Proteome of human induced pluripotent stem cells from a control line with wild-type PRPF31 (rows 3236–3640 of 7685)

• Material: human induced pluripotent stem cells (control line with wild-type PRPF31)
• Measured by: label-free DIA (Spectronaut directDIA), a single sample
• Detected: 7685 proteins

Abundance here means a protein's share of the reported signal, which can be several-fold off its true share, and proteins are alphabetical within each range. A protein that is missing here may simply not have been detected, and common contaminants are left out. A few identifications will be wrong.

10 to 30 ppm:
• AAR2 – Protein AAR2 homolog
• AARS2 – Alanine--tRNA ligase, mitochondrial
• ABCC1 – Multidrug resistance-associated protein 1
• ABHD16A – Phosphatidylserine lipase ABHD16A
• ABHD17B – Alpha/beta hydrolase domain-containing protein 17B
• ABI2 – Abl interactor 2
• ACAD8 – Isobutyryl-CoA dehydrogenase, mitochondrial
• ACY1 – Aminoacylase-1
• ADPGK – ADP-dependent glucokinase
• AGO2 – Protein argonaute-2
• AGPAT1 – 1-acyl-sn-glycerol-3-phosphate acyltransferase alpha
• AKT2 – RAC-beta serine/threonine-protein kinase
• ALCAM – CD166 antigen
• ALG5 – Dolichyl-phosphate beta-glucosyltransferase
• ALG6 – Dolichyl pyrophosphate Man9GlcNAc2 alpha-1,3-glucosyltransferase
• ANAPC1 – Anaphase-promoting complex subunit 1
• ANK3 – Ankyrin-3
• ANKHD1 – Ankyrin repeat and KH domain-containing protein 1
• AP1S1 – AP-1 complex subunit sigma-1A
• AP3S2 – AP-3 complex subunit sigma-2
• APIP – Methylthioribulose-1-phosphate dehydratase
• ARHGAP35 – Rho GTPase-activating protein 35
• ARHGEF1 – Rho guanine nucleotide exchange factor 1
• ARHGEF10 – Rho guanine nucleotide exchange factor 10
• ARHGEF40 – Rho guanine nucleotide exchange factor 40
• ARIH1 – E3 ubiquitin-protein ligase ARIH1
• ASPSCR1 – Tether containing UBX domain for GLUT4
• ATF7IP – Activating transcription factor 7-interacting protein 1
• ATP1A2 – Sodium/potassium-transporting ATPase subunit alpha-2
• ATP5PF – ATP synthase peripheral stalk subunit F6, mitochondrial
• ATP6V0A2 – V-type proton ATPase 116 kDa subunit a 2
• ATXN3 – Ataxin-3
• AUP1 – Lipid droplet-regulating VLDL assembly factor AUP1
• AURKA – Aurora kinase A
• BCAR1 – Breast cancer anti-estrogen resistance protein 1
• BCL10 – B-cell lymphoma/leukemia 10
• BCL2L13 – Bcl-2-like protein 13
• BLM – RecQ-like DNA helicase BLM
• BRD1 – Bromodomain-containing protein 1
• BRD8 – Bromodomain-containing protein 8
• BRI3BP – BRI3-binding protein
• BRWD1 – Bromodomain and WD repeat-containing protein 1
• BRWD3 – Bromodomain and WD repeat-containing protein 3
• BUD13 – BUD13 homolog
• BUD23 – 18S rRNA (guanine-N(7))-methyltransferase
• C1GALT1 – Glycoprotein-N-acetylgalactosamine 3-beta-galactosyltransferase 1
• C1orf122 – Uncharacterized protein C1orf122
• C9orf78 – Splicing factor C9orf78
• CAMSAP1 – Calmodulin-regulated spectrin-associated protein 1
• CAPN2 – Calpain-2 catalytic subunit
• CAPN5 – Calpain-5
• CAST – Calpastatin
• CCDC137 – Coiled-coil domain-containing protein 137
• CD47 – Leukocyte surface antigen CD47
• CDC42BPA – Serine/threonine-protein kinase MRCK alpha
• CDCA5 – Sororin
• CENPH – Centromere protein H
• CEP131 – Centrosomal protein of 131 kDa
• CFL2 – Cofilin-2
• CHID1 – Chitinase domain-containing protein 1
• CHML – Rab proteins geranylgeranyltransferase component A 2
• CHMP1B – Charged multivesicular body protein 1b
• CHMP4A – Charged multivesicular body protein 4a
• CHMP7 – Charged multivesicular body protein 7
• CHTOP – Chromatin target of PRMT1 protein
• CLNS1A – Methylosome subunit pICln
• CNOT7 – CCR4-NOT transcription complex subunit 7
• CNPY3 – Protein canopy homolog 3
• COG5 – Conserved oligomeric Golgi complex subunit 5
• COL6A1 – Collagen alpha-1(VI) chain
• COPS7B – COP9 signalosome complex subunit 7b
• CORO7 – Coronin-7
• CSNK1G3 – Casein kinase I isoform gamma-3
• CTNNAL1 – Alpha-catulin
• CXorf38 – Uncharacterized protein CXorf38
• CYB5R1 – NADH-cytochrome b5 reductase 1
• CYFIP2 – Cytoplasmic FMR1-interacting protein 2
• CYP20A1 – Cytochrome P450 20A1
• CYTH2 – Cytohesin-2
• DAPK3 – Death-associated protein kinase 3
• DBR1 – Lariat debranching enzyme
• DCAF7 – DDB1- and CUL4-associated factor 7
• DCTN4 – Dynactin subunit 4
• DDX28 – Probable ATP-dependent RNA helicase DDX28
• DDX31 – ATP-dependent DNA helicase DDX31
• DERL1 – Derlin-1
• DIAPH3 – Protein diaphanous homolog 3
• DIP2B – Disco-interacting protein 2 homolog B
• DLGAP4 – Disks large-associated protein 4
• DNAAF10 – Dynein axonemal assembly factor 10
• DNAH7 – Dynein axonemal heavy chain 7
• DNAJB12 – DnaJ homolog subfamily B member 12
• DOCK7 – Dedicator of cytokinesis protein 7
• DPH1 – 2-(3-amino-3-carboxypropyl)histidine synthase subunit 1
• DPP9 – Dipeptidyl peptidase 9
• DPYSL5 – Dihydropyrimidinase-related protein 5
• DUSP23 – Dual specificity protein phosphatase 23
• DYM – Dymeclin
• EARS2 – Nondiscriminating glutamyl-tRNA synthetase EARS2, mitochondrial
• ECT2 – Protein ECT2
• EEF1A2 – Elongation factor 1-alpha 2
• EIF1 – Eukaryotic translation initiation factor 1
• EIF1AD – Probable RNA-binding protein EIF1AD
• ENPP1 – Ectonucleotide pyrophosphatase/phosphodiesterase family member 1
• EPB41L3 – Band 4.1-like protein 3
• EPHB4 – Ephrin type-B receptor 4
• EPS15 – Epidermal growth factor receptor substrate 15
• ERAP1 – Endoplasmic reticulum aminopeptidase 1
• ERC1 – ELKS/Rab6-interacting/CAST family member 1
• ERI1 – 3'-5' exoribonuclease 1
• ERLIN1 – Erlin-1
• ERMP1 – Endoplasmic reticulum metallopeptidase 1
• FABP7 – Fatty acid-binding protein, brain
• FAH – Fumarylacetoacetase
• FAHD1 – Oxaloacetate tautomerase FAHD1, mitochondrial
• FAM120A – Constitutive coactivator of PPAR-gamma-like protein 1
• FBXL18 – F-box/LRR-repeat protein 18
• FBXO2 – F-box only protein 2
• FOCAD – Focadhesin
• FUCA2 – Plasma alpha-L-fucosidase
• FXN – Frataxin, mitochondrial
• GATB – Glutamyl-tRNA(Gln) amidotransferase subunit B, mitochondrial
• GATC – Glutamyl-tRNA(Gln) amidotransferase subunit C, mitochondrial
• GGPS1 – Geranylgeranyl pyrophosphate synthase
• GMEB1 – Glucocorticoid modulatory element-binding protein 1
• GOLPH3L – Golgi phosphoprotein 3-like
• GOLT1B – Vesicle transport protein GOT1B
• GOPC – Golgi-associated PDZ and coiled-coil motif-containing protein
• GPC3 – Glypican-3
• GPR89A/GPR89B – Golgi pH regulator A
• GPX7 – Glutathione peroxidase 7
• GRAMD1A – Protein Aster-A
• GSTCD – Glutathione S-transferase C-terminal domain-containing protein
• GSTZ1 – Maleylacetoacetate isomerase
• GTF2A2 – Transcription initiation factor IIA subunit 2
• GTPBP10 – GTP-binding protein 10
• H1-1 – Histone H1.1
• HERC4 – Probable E3 ubiquitin-protein ligase HERC4
• HINT2 – Adenosine 5'-monophosphoramidase HINT2
• HMGN5 – High mobility group nucleosome-binding domain-containing protein 5
• HMMR – Hyaluronan mediated motility receptor
• HPDL – 4-hydroxyphenylpyruvate dioxygenase-like protein
• HSP90AA4P – Putative heat shock protein HSP 90-alpha A4
• HSPA13 – Heat shock 70 kDa protein 13
• IBA57 – Iron-sulfur cluster assembly factor IBA57, mitochondrial
• IGFBP2 – Insulin-like growth factor-binding protein 2
• IGFBPL1 – Insulin-like growth factor-binding protein-like 1
• IGSF1 – Immunoglobulin superfamily member 1
• IGSF8 – Immunoglobulin superfamily member 8
• IMPACT – Protein IMPACT
• IMPDH1 – Inosine-5'-monophosphate dehydrogenase 1
• INPP5F – Phosphatidylinositide phosphatase SAC2
• INTS12 – Integrator complex subunit 12
• INTS4 – Integrator complex subunit 4
• ITSN1 – Intersectin-1
• JARID2 – Protein Jumonji
• JMJD1C – Probable JmjC domain-containing histone demethylation protein 2C
• KAT8 – Histone acetyltransferase KAT8
• KATNA1 – Katanin p60 ATPase-containing subunit A1
• KDM2B – Lysine-specific demethylase 2B
• KIAA0930 – Uncharacterized protein KIAA0930
• KIDINS220 – Kinase D-interacting substrate of 220 kDa
• KIF15 – Kinesin-like protein KIF15
• KIF20A – Kinesin-like protein KIF20A
• KIF23 – Kinesin-like protein KIF23
• KMT2B – Histone-lysine N-methyltransferase 2B
• KRI1 – Protein KRI1 homolog
• KSR1 – Kinase suppressor of Ras 1
• L2HGDH – L-2-hydroxyglutarate dehydrogenase, mitochondrial
• LARP7 – La-related protein 7
• LIMD2 – LIM domain-containing protein 2
• LYPLAL1 – Lysophospholipase-like protein 1
• MACROH2A2 – Core histone macro-H2A.2
• MAGI1 – Membrane-associated guanylate kinase, WW and PDZ domain-containing protein 1
• MAP3K7 – Mitogen-activated protein kinase kinase kinase 7
• MAP4K3 – Mitogen-activated protein kinase kinase kinase kinase 3
• MAP4K5 – Mitogen-activated protein kinase kinase kinase kinase 5
• MARK2 – Serine/threonine-protein kinase MARK2
• MCFD2 – Multiple coagulation factor deficiency protein 2
• MCM3AP – Germinal-center associated nuclear protein
• MED20 – Mediator of RNA polymerase II transcription subunit 20
• METTL5 – rRNA N(6)-adenosine-methyltransferase METTL5
• MFN1 – Mitofusin-1
• MID1IP1 – Mid1-interacting protein 1
• MIOS – GATOR2 complex protein MIOS
• MIPEP – Mitochondrial intermediate peptidase
• MIS18A – Protein Mis18-alpha
• MMGT1 – ER membrane protein complex subunit 5
• MON2 – Protein MON2 homolog
• MOSPD2 – Motile sperm domain-containing protein 2
• MRPL46 – Large ribosomal subunit protein mL46
• MRPL48 – Large ribosomal subunit protein mL48
• MRPS10 – Small ribosomal subunit protein uS10m
• MRPS11 – Small ribosomal subunit protein uS11m
• MRPS14 – Small ribosomal subunit protein uS14m
• MRPS21 – Small ribosomal subunit protein bS21m
• MRRF – Ribosome-recycling factor, mitochondrial
• MT-ND1 – NADH-ubiquinone oxidoreductase chain 1
• MTFP1 – Mitochondrial fission process protein 1
• MTFR2 – Mitochondrial fission regulator 2
• MTMR2 – Phosphatidylinositol-3,5-bisphosphate 3-phosphatase MTMR2
• MYO1D – Unconventional myosin-Id
• NAA40 – N-alpha-acetyltransferase 40
• NBN – Nibrin
• NCAPG2 – Condensin-2 complex subunit G2
• NCBP3 – Nuclear cap-binding protein subunit 3
• NCKIPSD – NCK-interacting protein with SH3 domain
• NDUFB6 – NADH dehydrogenase [ubiquinone] 1 beta subcomplex subunit 6
• NDUFB7 – NADH dehydrogenase [ubiquinone] 1 beta subcomplex subunit 7
• NEK9 – Serine/threonine-protein kinase Nek9
• NELFE – Negative elongation factor E
• NENF – Neudesin
• NEO1 – Neogenin
• NFXL1 – NF-X1-type zinc finger protein NFXL1
• NFYA – Nuclear transcription factor Y subunit alpha
• NHEJ1 – Non-homologous end-joining factor 1
• NPC1 – NPC intracellular cholesterol transporter 1
• NRF1 – Nuclear respiratory factor 1
• NRM – Nurim
• NUF2 – Kinetochore protein Nuf2
• OCRL – Inositol polyphosphate 5-phosphatase OCRL
• ORC5 – Origin recognition complex subunit 5
• OSTF1 – Osteoclast-stimulating factor 1
• OXA1L – Mitochondrial inner membrane protein OXA1L
• PAAF1 – Proteasomal ATPase-associated factor 1
• PAK1IP1 – p21-activated protein kinase-interacting protein 1
• PARG – Poly(ADP-ribose) glycohydrolase
• PAXBP1 – PAX3- and PAX7-binding protein 1
• PCGF2 – Polycomb group RING finger protein 2
• PCLAF – PCNA-associated factor
• PDP1 – [Pyruvate dehydrogenase [acetyl-transferring]]-phosphatase 1, mitochondrial
• PDXP – Chronophin
• PFKFB2 – 6-phosphofructo-2-kinase/fructose-2,6-bisphosphatase 2
• PHACTR4 – Phosphatase and actin regulator 4
• PHKA2 – Phosphorylase b kinase regulatory subunit alpha, liver isoform
• PIGK – GPI-anchor transamidase
• PIGT – GPI-anchor transamidase component PIGT
• PINX1 – PIN2/TERF1-interacting telomerase inhibitor 1
• PITPNA – Phosphatidylinositol transfer protein alpha isoform
• PLEKHG3 – Pleckstrin homology domain-containing family G member 3
• PMM1 – Phosphomannomutase 1
• POGLUT1 – Protein O-glucosyltransferase 1
• POLR1F – DNA-directed RNA polymerase I subunit RPA43
• POLR2F – DNA-directed RNA polymerases I, II, and III subunit RPABC2
• POLR3C – DNA-directed RNA polymerase III subunit RPC3
• POLR3F – DNA-directed RNA polymerase III subunit RPC6
• POLRMT – DNA-directed RNA polymerase, mitochondrial
• POP4 – Ribonuclease P protein subunit p29
• PPCS – Phosphopantothenate--cysteine ligase
• PPFIA1 – Liprin-alpha-1
• PPIL2 – RING-type E3 ubiquitin-protein ligase PPIL2
• PPP1R2 – Protein phosphatase inhibitor 2
• PREB – Guanine nucleotide-exchange factor SEC12
• PRKD2 – Serine/threonine-protein kinase D2
• PRKD3 – Serine/threonine-protein kinase D3
• PRPF39 – Pre-mRNA-processing factor 39
• PRPF40B – Pre-mRNA-processing factor 40 homolog B
• PRRC2B – Protein PRRC2B
• PRSS8 – Prostasin
• PTBP3 – Polypyrimidine tract-binding protein 3
• PTDSS2 – Phosphatidylserine synthase 2
• PTGR1 – Prostaglandin reductase 1
• PTGR2 – Prostaglandin reductase 2
• PTP4A2 – Protein tyrosine phosphatase type IVA 2
• PTPN13 – Tyrosine-protein phosphatase non-receptor type 13
• PTPRD – Receptor-type tyrosine-protein phosphatase delta
• PTPRZ1 – Receptor-type tyrosine-protein phosphatase zeta
• PXDN – Peroxidasin homolog
• QPRT – Nicotinate-nucleotide pyrophosphorylase [carboxylating]
• QSER1 – Glutamine and serine-rich protein 1
• RAB11FIP1 – Rab11 family-interacting protein 1
• RAB39A – Ras-related protein Rab-39A
• RAB3GAP1 – Rab3 GTPase-activating protein catalytic subunit
• RAB5B – Ras-related protein Rab-5B
• RABAC1 – Prenylated Rab acceptor protein 1
• RABGGTB – Geranylgeranyl transferase type-2 subunit beta
• RABIF – Guanine nucleotide exchange factor MSS4
• RAD23A – UV excision repair protein RAD23 homolog A
• RALA – Ras-related protein Ral-A
• RAMACL – RNA guanine-N7 methyltransferase-activating subunit-like protein
• RAP1B – Ras-related protein Rap-1b
• RAP2B – Ras-related protein Rap-2b
• RASA1 – Ras GTPase-activating protein 1
• RBM5 – RNA-binding protein 5
• RCC1L – RCC1-like G exchanging factor-like protein
• RDH14 – Retinol dehydrogenase 14
• RELCH – RAB11-binding protein RELCH
• RFT1 – Man(5)GlcNAc(2)-PP-dolichol translocation protein RFT1
• RIMOC1 – RAB7A-interacting MON1-CCZ1 complex subunit 1
• RIOK2 – Serine/threonine-protein kinase RIO2
• RMDN1 – Regulator of microtubule dynamics protein 1
• RNASEH2B – Ribonuclease H2 subunit B
• RNF114 – E3 ubiquitin-protein ligase RNF114
• RNGTT – mRNA-capping enzyme
• ROCK1 – Rho-associated protein kinase 1
• ROR1 – Inactive tyrosine-protein kinase transmembrane receptor ROR1
• RPP38 – Ribonuclease P protein subunit p38
• RPRD2 – Regulation of nuclear pre-mRNA domain-containing protein 2
• RRAGA – Ras-related GTP-binding protein A
• RRP7A – Ribosomal RNA-processing protein 7 homolog A
• S100A13 – Protein S100-A13
• SAMD4B – Protein Smaug homolog 2
• SBNO1 – Protein strawberry notch homolog 1
• SCAF11 – Protein SCAF11
• SCAF8 – SR-related and CTD-associated factor 8
• SCAMP3 – Secretory carrier-associated membrane protein 3
• SCARB1 – Scavenger receptor class B member 1
• SDCBP – Syntenin-1
• SDF4 – 45 kDa calcium-binding protein
• SFRP2 – Secreted frizzled-related protein 2
• SFSWAP – Splicing factor, suppressor of white-apricot homolog
• SH3BP1 – SH3 domain-binding protein 1
• SKP2 – S-phase kinase-associated protein 2
• SLC12A2 – Solute carrier family 12 member 2
• SLC30A1 – Proton-coupled zinc antiporter SLC30A1
• SLC38A5 – Sodium-coupled neutral amino acid transporter 5
• SLC4A1AP – Kanadaptin
• SMAP – Small acidic protein
• SMARCAL1 – SWI/SNF-related matrix-associated actin-dependent regulator of chromatin subfamily A-like protein 1
• SMN1 – Survival motor neuron protein
• SNUPN – Snurportin-1
• SNX4 – Sorting nexin-4
• SPARC – SPARC
• SPAST – Spastin
• SPC25 – Kinetochore protein Spc25
• SPECC1L – Cytospin-A
• SPEN – Msx2-interacting protein
• SPPL2A – Signal peptide peptidase-like 2A
• SRA1 – Steroid receptor RNA activator 1
• SRBD1 – S1 RNA-binding domain-containing protein 1
• SRC – Proto-oncogene tyrosine-protein kinase Src
• SRFBP1 – Serum response factor-binding protein 1
• STX6 – Syntaxin-6
• STX8 – Syntaxin-8
• SUCLG2 – Succinate--CoA ligase [GDP-forming] subunit beta, mitochondrial
• SUGP1 – SURP and G-patch domain-containing protein 1
• SULT1A1 – Sulfotransferase 1A1
• SUMF2 – Inactive C-alpha-formylglycine-generating enzyme 2
• SUMO3 – Small ubiquitin-related modifier 3
• SUN1 – SUN domain-containing protein 1
• SURF1 – Surfeit locus protein 1
• TACO1 – Translational activator of cytochrome c oxidase 1
• TARBP2 – RISC-loading complex subunit TARBP2
• TARS2 – Threonine--tRNA ligase, mitochondrial
• TBC1D17 – TBC1 domain family member 17
• TBC1D4 – TBC1 domain family member 4
• TBPL1 – TATA box-binding protein-like 1
• TDP2 – Tyrosyl-DNA phosphodiesterase 2
• TET1 – Methylcytosine dioxygenase TET1
• TFB2M – Dimethyladenosine transferase 2, mitochondrial
• THEM6 – Protein THEM6
• TIMM10 – Mitochondrial import inner membrane translocase subunit Tim10
• TIMM17B – Mitochondrial import inner membrane translocase subunit Tim17-B
• TLE3 – Transducin-like enhancer protein 3
• TM7SF2 – Delta(14)-sterol reductase TM7SF2
• TMED1 – Transmembrane emp24 domain-containing protein 1
• TMEM256 – Transmembrane protein 256
• TMTC3 – Protein O-mannosyl-transferase TMTC3
• TMUB1 – Transmembrane and ubiquitin-like domain-containing protein 1
• TNIK – TRAF2 and NCK-interacting protein kinase
• TOLLIP – Toll-interacting protein
• TOR1A – Torsin-1A
• TOR1AIP1 – Torsin-1A-interacting protein 1
• TPD52 – Tumor protein D52
• TRAPPC1 – Trafficking protein particle complex subunit 1
• TRAPPC11 – Trafficking protein particle complex subunit 11
• TRIOBP – TRIO and F-actin-binding protein
• TRMT1L – tRNA (guanine(27)-N(2))-dimethyltransferase
• TRRAP – Transformation/transcription domain-associated protein
• TTC9C – Tetratricopeptide repeat protein 9C
• TTI2 – TELO2-interacting protein 2
• TTN – Titin
• UBE2T – Ubiquitin-conjugating enzyme E2 T
• UBE4A – Ubiquitin conjugation factor E4 A
• UGT8 – 2-hydroxyacylsphingosine 1-beta-galactosyltransferase
• URM1 – Ubiquitin-related modifier 1
• USP22 – Ubiquitin carboxyl-terminal hydrolase 22
• USP47 – Ubiquitin carboxyl-terminal hydrolase 47
• VAMP7 – Vesicle-associated membrane protein 7
• VAV2 – Guanine nucleotide exchange factor VAV2
• VIPAS39 – Spermatogenesis-defective protein 39 homolog
• VPS45 – Vacuolar protein sorting-associated protein 45
• VWA8 – von Willebrand factor A domain-containing protein 8
• WASHC4 – WASH complex subunit 4
• WDR13 – WD repeat-containing protein 13
• WDR26 – WD repeat-containing protein 26
• WDR4 – tRNA (guanine-N(7)-)-methyltransferase non-catalytic subunit WDR4
• WDR62 – WD repeat-containing protein 62
• WIPF2 – WAS/WASL-interacting protein family member 2
• XIAP – E3 ubiquitin-protein ligase XIAP
• XPO4 – Exportin-4
• ZC3H13 – Zinc finger CCCH domain-containing protein 13
• ZC3H7A – Zinc finger CCCH domain-containing protein 7A
• ZC3HC1 – Zinc finger C3HC-type protein 1
• ZFP36L2 – mRNA decay activator protein ZFP36L2
• ZMAT2 – Zinc finger matrin-type protein 2
• ZNF219 – Zinc finger protein 219
• ZNF280C – Zinc finger protein 280C
• ZNF428 – Zinc finger protein 428
• ZNF579 – Zinc finger protein 579
• ZNF598 – E3 ubiquitin-protein ligase ZNF598
• ZNF622 – Cytoplasmic 60S subunit biogenesis factor ZNF622
• ZNF738 – Zinc finger protein 738
• ZNF787 – Zinc finger protein 787
• ZNHIT2 – Zinc finger HIT domain-containing protein 2